== LPE 22:4 ==

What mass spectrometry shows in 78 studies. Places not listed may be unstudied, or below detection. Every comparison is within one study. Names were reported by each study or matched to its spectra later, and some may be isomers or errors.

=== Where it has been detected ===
- liver (Mus musculus); 11 studies
- blood plasma (Homo sapiens); 7 studies
- blood serum (Homo sapiens); 4 studies
- sciatic nerve (Mus musculus); 3 studies
- cerebral cortex (Mus musculus); 3 studies
- A549 cells (Homo sapiens); 2 studies
- left ventricle (Homo sapiens); 2 studies
- brain (Mus musculus); 2 studies
- kidney (Mus musculus); 2 studies
- blood plasma (Mus musculus); 2 studies
- skeletal muscle (Mus musculus); 2 studies
- blood serum (Mus musculus); 2 studies
- basal ganglia (Mus musculus); 2 studies
- cerebellum (Mus musculus); 2 studies
- hippocampus (Mus musculus); 2 studies
- hypothalamus (Mus musculus); 2 studies
- medulla (Mus musculus); 2 studies
- midbrain (Mus musculus); 2 studies
- olfactory bulb (Mus musculus); 2 studies
- pons (Mus musculus); 2 studies
- thalamus (Mus musculus); 2 studies
- lung (Mus musculus); 2 studies
- cerebrum (Mus musculus); 2 studies
- blood serum (Canis lupus familiaris); 1 study
- 1771 cells (Canis lupus familiaris); 1 study
- 17CM98 cells (Canis lupus familiaris); 1 study
- Abram cells (Canis lupus familiaris); 1 study
- Bliley cells (Canis lupus familiaris); 1 study
- C2 cells (Canis lupus familiaris); 1 study
- CML6M cells (Canis lupus familiaris); 1 study
- CMT12 cells (Canis lupus familiaris); 1 study
- CMT27 cells (Canis lupus familiaris); 1 study
- CTAC cells (Canis lupus familiaris); 1 study
- Cindy-HSA cells (Canis lupus familiaris); 1 study
- D17 cells (Canis lupus familiaris); 1 study
- DH82 cells (Canis lupus familiaris); 1 study
- Den-HSA cells (Canis lupus familiaris); 1 study
- Gracie cells (Canis lupus familiaris); 1 study
- HMPOS cells (Canis lupus familiaris); 1 study
- Jones cells (Canis lupus familiaris); 1 study
- Kinsey cells (Canis lupus familiaris); 1 study
- McKinley cells (Canis lupus familiaris); 1 study
- Moresco cells (Canis lupus familiaris); 1 study
- Nike cells (Canis lupus familiaris); 1 study
- OS24 cells (Canis lupus familiaris); 1 study
- OSA8 cells (Canis lupus familiaris); 1 study
- PARKS cells (Canis lupus familiaris); 1 study
- SB cells (Canis lupus familiaris); 1 study
- STSA-1 cells (Canis lupus familiaris); 1 study
- Tyler1 cells (Canis lupus familiaris); 1 study
- Tyler2 cells (Canis lupus familiaris); 1 study
- Yamane cells (Canis lupus familiaris); 1 study
- dried blood spots (Homo sapiens); 1 study
- GSC 8-11 cells (Homo sapiens); 1 study
- pancreatic cyst fluid (Homo sapiens); 1 study
- liver (Homo sapiens); 1 study
- iPSC-derived cardiomyocytes (Homo sapiens); 1 study
- esophagus (Homo sapiens); 1 study
- prostate (Homo sapiens); 1 study
- umbilical cord blood plasma (Homo sapiens); 1 study
- cord blood plasma (Homo sapiens); 1 study
- saliva (Homo sapiens); 1 study
- adipose stem cells (Homo sapiens); 1 study
- HEK293T cells (Homo sapiens); 1 study
- A549 cells (Homo sapiens with Rickettsia parkeri); 1 study
- hippocampus (Homo sapiens); 1 study
- aortic valve (Homo sapiens); 1 study
- MCF-7 cells (Homo sapiens); 1 study
- MIA PaCa-2 cells (Homo sapiens); 1 study
- frontal cortex (Homo sapiens); 1 study
- blood (Homo sapiens); 1 study
- temporal cortex (Brodmann area 38) (Homo sapiens); 1 study
- dorsolateral prefrontal cortex (Homo sapiens); 1 study
- glioblastoma stem cells (Homo sapiens); 1 study
- adrenal gland (Mus musculus); 1 study
- retina (Mus musculus); 1 study
- dorsal root ganglion (Mus musculus); 1 study
- macrophages (Mus musculus); 1 study
- epididymal adipose tissue (Mus musculus); 1 study
- bone marrow-derived macrophages (Mus musculus); 1 study
- lung airways (Mus musculus); 1 study
- heart (Mus musculus); 1 study
- lung (Mus musculus with Mycobacterium tuberculosis); 1 study
- adipose tissue (Mus musculus); 1 study
- inguinal adipose tissue (Mus musculus); 1 study
- perigonadal adipose tissue (Mus musculus); 1 study
- liver tumor (Mus musculus); 1 study
- mPDAC1 cells (Mus musculus); 1 study
- pancreatic cancer cells (Mus musculus); 1 study
- feces (Mus musculus); 1 study
- spinal cord (Mus musculus); 1 study
- spleen (Myotis lucifugus); 1 study
- spleen (Myotis lucifugus with Pseudogymnoascus destructans); 1 study
- white adipose tissue (Myotis lucifugus); 1 study
- brain (Rattus norvegicus); 1 study
- blood plasma (Rattus norvegicus); 1 study
- supraspinatus muscle (Rattus norvegicus); 1 study
- distal colon (Rattus norvegicus); 1 study
- colon (Rattus norvegicus); 1 study
- intestinal neoplasm (Rattus norvegicus); 1 study
- cultured cells (Trypanosoma brucei brucei); 1 study
- optic chiasm (Xenopus laevis); 1 study
- optic tectum (Xenopus laevis); 1 study

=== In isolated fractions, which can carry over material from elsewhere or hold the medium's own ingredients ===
- corpus luteum, lipid droplets (Bos taurus); 1 study
- frontal cortex, extracellular vesicles (Homo sapiens); 1 study
- skeletal muscle, mitochondria (Mus musculus); 1 study

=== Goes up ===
- serum of female C57BL/6J mice bearing subcutaneous tumors; low-fiber purified diet vs chow, both with anti-PD-1: 2x (n=8)
- bone marrow-derived macrophages from C57BL/6J mice; TLR4 ligand (48 h) vs untreated, in MyD88 knockout: 1.7x (n=4)
- cultured bloodstream-form Trypanosoma brucei brucei strain 427 cells; MMV688279 (0.5 µM, 5 h) vs DMSO: 2.2x (n=4)
- cultured bloodstream-form Trypanosoma brucei brucei strain 427 cells; MMV688776 (0.5 µM, 5 h) vs DMSO: 2.4x (n=3)
- cultured bloodstream-form Trypanosoma brucei brucei strain 427 cells; MMV688796 (0.5 µM, 5 h) vs DMSO: 4.4x (n=3)
- cultured bloodstream-form Trypanosoma brucei brucei strain 427 cells; MMV688797 (0.5 µM, 5 h) vs DMSO: 2x (n=4)
- cultured bloodstream-form Trypanosoma brucei brucei strain 427 cells; MMV688958 (0.5 µM, 5 h) vs DMSO: 3x (n=4)
- esophageal biopsy tissue from patients; esophageal adenocarcinoma vs healthy normal esophagus: 2.1x (n=10)
- human RKI1 patient-derived glioblastoma stem cells; CMPD1 (25 µM, 14 days) persister cells vs untreated parent cells: 2.8x (n=3)
- human HCT 116 colon carcinoma cells; outer layer of 3D spheroid vs 2D monolayer: 2.9x (n=4)
- liver of adult male mice; chronic 10% CCl4 vs olive oil control: 1.5x (n=6)
- lung of adult female BALB/c mice; 4 weeks after Mycobacterium tuberculosis infection vs uninfected: 2.7x (n=6)
- lung of adult female BALB/c mice; 12 weeks after Mycobacterium tuberculosis infection vs uninfected: 1.9x (n=5)
- KrasG12D; Trp53-null mouse pancreatic ductal adenocarcinoma cells (mPDAC1) cultured in TIFM; lipid-depleted vs lipid-replete serum, in TIFM: 2.5x (n=3)
- KrasG12D; Trp53-null mouse pancreatic ductal adenocarcinoma cells (mPDAC1) cultured in TIFM supplemented with 1.149 mM arginine; lipid-depleted vs lipid-replete serum, in TIFM + arginine: 3.5x (n=3)
- KrasG12D; Trp53-null mouse pancreatic ductal adenocarcinoma cells (mPDAC1) cultured in TIFM supplemented with 1.149 mM arginine vs KrasG12D; Trp53-null mouse pancreatic ductal adenocarcinoma cells (mPDAC1) cultured in TIFM; arginine supplementation (1.149 mM) vs none, in TIFM with lipid-replete serum: 2.7x (n=3)
- human A+ erythrocyte cultures (pellets); Babesia divergens infection vs uninfected: 4.5x (n=4)
- postmortem superior parietal white matter of human brain; FTD with GRN mutation vs controls: 1.9x (n=6)

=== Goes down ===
- adrenal gland of 8-10 week old male C57BL/6J mice; Fads2 knockout vs wild type: 6.9x (n=3)
- brain of 8-10 week old male C57BL/6J mice; Fads2 knockout vs wild type: 2x (n=3)
- colon of rats; fish oil vs control: 4x (n=3)
- distal colon of rats; fish oil vs no fish oil, without tumor: 3.6x (n=3)
- distal colon of rats; fish oil vs no fish oil, with tumor: 2.9x (n=3)
- sciatic nerve of mice; db/db diabetic vs db/m control: 2.1x (n=10)
- femoral muscle of male C57BL/6J mice; aged (112 weeks) vs young (8 weeks): 1.8x (n=5)

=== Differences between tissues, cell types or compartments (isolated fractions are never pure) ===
- Mus musculus; cerebellum vs cerebral cortex, both 16 weeks old: 2.2x lower (n=16)
- Homo sapiens; cord blood vs first trimester maternal plasma: 2.9x higher (n=44)